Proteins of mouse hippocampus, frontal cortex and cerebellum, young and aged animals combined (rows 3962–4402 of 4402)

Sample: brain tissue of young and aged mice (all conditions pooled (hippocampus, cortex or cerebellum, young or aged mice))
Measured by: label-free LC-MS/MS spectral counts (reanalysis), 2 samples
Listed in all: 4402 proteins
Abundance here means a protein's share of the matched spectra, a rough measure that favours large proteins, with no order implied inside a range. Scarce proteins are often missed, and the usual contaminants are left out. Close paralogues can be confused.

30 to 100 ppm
A2m
Aars2
Abcc9
Abtb3
Acbd5
Ace
Acsl5
Acvr1b
Adcy3
Adcy8
Adcyap1r1
Adgrb2
Adgrg1
Aif1
Alkbh5
Amdhd2
Amt
Anapc2
Aplp1
Araf
Arap2
Arhgdib
Ark2n
Armc1
Arsa
Atg5
Aup1
B3glct
Bag2
Bcas2
Bcl2l13
Begain
Bmerb1
Bod1l
Bola2
Brca2
Brd2
Brd3
Bud31
C1ql3
C2cd4c
Camlg
Camta2
Cavin2
Cbx1
Cc2d1b
Ccdc28a
Cd63
Cd9
Cdc37l1
Cdc42ep1
Cdh6
Cdk5r1
Celf3
Chkb
Clcn2
Clip3
Clptm1l
Clstn2
Clvs2
Cmip
Cnih2
Cntn4
Cntn6
Coil
Col12a1
Col4a2
Col6a2
Commd1
Commd3
Commd4
Commd7
Comt
Comtd1
Coq7
Coq8b
Coq9
Cpsf1
Cpsf2
Creld1
Crnkl1
Csl
Ctr9
Cuta
Cux1
Cyp7b1
D2hgdh
Dcaf1
Dcaf7
Dcc
Dcn
Degs1
Dennd1a
Desi1
Dgkq
Dhdh
Dido1
Diras1
Dis3
Dnajb12
Dnajb5
Dnajc2
Dop1a
Dpf2
Dus3l
Dvl1
Dync2h1
Ece1
Echdc3
Edil3
Eefsec
Efnb1
Elp6
Emc3
Enpp1
Entpd2
Epg5
Erich5
Erlec1
Etnk1
Exosc2
Fam13c
Fam151b
Fam3c
Fam81a
Fars2
Fastkd2
Fbxl18
Fbxo41
Fbxo7
Fez1
Fgd4
Fhl2
Flywch1
Foxk1
Fpgt
Frmd4a
Frmd5
Frmpd3
Fut8
Gabra2
Gabrb1
gag-pol
Galnt17
Garem1
Get1
Gfod1
Gfra1
Gjb1
Glmn
Gmppb
Gna12
Gng11
Gng4
Gnl3l
Gosr1
Gpaa1
Gpat4
Grid1
Grik3
Gtf2f1
Guf1
H2-D1
Hap1
Hebp2
Hectd3
Hexa
Higd1a
Hspa12b
Ift22
Igbp1
Igkc
Ikbkb
Ikbkg
Il16
Ildr2
Impdh1
Inhba
Inpp5k
Inppl1
Ints4
Ip6k1
Irf2bp2
Irf2bpl
Islr2
Jph1
Kcnj3
Khdrbs2
Kif1b
Kif21b
Kif27
Ksr2
Lbr
Lclat1
Letmd1
Limd2
Lrrc49
Lsm8
Lyst
Lzts1
Maip1
Map3k7
Map4k2
Mapkapk2
Mast3
Matk
Mavs
Maz
Mcur1
Med23
Mef2c
Memo1
Mfap3l
Mff
Mgst1
Mib1
Micall2
Mios
Mob2
Mpc1
Mrpl30
Mrpl44
Mrps17
Mrps18a
Mrps23
Msh6
Msmo1
Mtm1
Mtpap
Mtus2
Mvb12a
Mvk
Myom1
Nab2
Ncoa1
Ncor2
Ndufaf5
Ndufs6
Nectin1
Nelfb
Ngly1
Nkiras1
Nkrf
Nmd3
Noct
Nop10
Npc1
Npc2
Nrip2
Nt5e
Nt5m
Ntaq1
Nucb2
Nxn
Nyap2
Odr4
Ophn1
Orm1
Osbpl10
Oxa1l
Pak5
Palmd
Pank2
Parl
Pbdc1
Pcdh19
Pcm1
Pde10a
Pde4a
Pdlim1
Phf14
Phkg1
Phlpp1
Pip5k1a
Pir
Pisd
Plekho2
Plppr3
Pltp
Plxdc2
Pnkd
Pnkp
Pno1
Pnpla6
Pogz
Poldip2
Pom121
Ppcdc
Ppil2
Ppip5k2
Ppp1r10
Ppp1r37
Ppp2r2c
Prickle2
Prorsd1
Prr36
Prune2
Psph
Ptbp3
Ptpdc1
Ptpmt1
Ptpn5
Pxmp2
Signal recognition particle 19 kDa protein (Q8BZ07)
Mitochondrial protein C2orf69 homolog (Q9D9H8)
R3hdm2
Rab31
Rab34
Rabep2
Rabggtb
Rabif
Rad23b
Rapgef1
Rapgefl1
Rbbp5
Reep3
Rem2
Retreg2
Rgs17
Rhof
Rimbp2
Rims4
Rint1
Rlig1
Rnf114
Rnf13
Rnf2
Robo2
Rpl22l1
Rpl36a
Rps6ka2
Rragb
Rrm2b
Rtl8b
Rwdd1
Rwdd4
S100a10
Scaf4
Scfd2
Sec23b
Septin10
Serpinb6b
Serpini1
Sf3b5
Sh3bgrl2
Shf
Shisa9
Sidt1
Slc13a3
Slc25a13
Slc25a19
Slc27a1
Slc29a2
Slc30a3
Slc34a3
Slc39a6
Slc4a2
Slc7a8
Slit1
Smad4
Smg1
Smg7
Smim20
Snn
Snrpd1
Sntb1
Snx19
Snx9
Spryd4
Srp14
Srp9
Srpk1
Ssbp1
Ssh2
Ssr3
Stard10
Stum
Sun1
Svip
Syne2
Syt13
Syt6
Tab1
Taok3
Tatdn1
Tbc1d1
Tbc1d13
Tdrd3
Tesc
Thnsl2
Thoc3
Thra
Timm22
Timm29
Tm7sf2
Tmbim6
Tmed7
Tmeff1
Tmem132b
Tmem263
Tmem62
Tollip
Tor1b
Tox4
Tpm2
Tra2b
Trim33
Trpc3
Trpv2
Tspyl4
Ttc19
Ttn
Tub
Tubgcp3
Ubap1
Ube3b
Ubr7
Unc5a
Unc5c
Uros
Usp3
Usp32
Usp6nl
Vamp7
Vamp8
Vangl2
Vezt
Wdr11
Wdr26
Wdr41
Xdh
Xkr4
Zbtb18
Zc3hc1
Zfp1007
Zfr2
Zmym2
Zmynd11
Zmynd8
Zw10
Zyx